## SAOUHSC_02430, ABC transporter periplasmic binding protein, putative, Staphylococcus aureus

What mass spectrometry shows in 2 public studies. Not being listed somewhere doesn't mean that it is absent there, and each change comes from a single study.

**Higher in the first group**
- Staphylococcus aureus USA300 JE2 strains grown in Mueller-Hinton broth | monensin-resistant mutant 2 vs susceptible parent strain | 1.5× (n=2)
- Staphylococcus aureus USA300 JE2 strains grown in Mueller-Hinton broth | monensin-resistant mutant 4 vs susceptible parent strain | 1.3× (n=2)
- Staphylococcus aureus NCTC 8325 cultures in exponential growth phase | 0.39 µM I16 vs DMSO, exponential phase | 1.6× (n=3)
- Staphylococcus aureus NCTC 8325 cultures in exponential growth phase | 3.13 µM I16 vs DMSO, exponential phase | 1.7× (n=3)
- Staphylococcus aureus NCTC 8325 cultures in stationary growth phase | 3.13 µM I16 vs DMSO, stationary phase | 1.9× (n=3)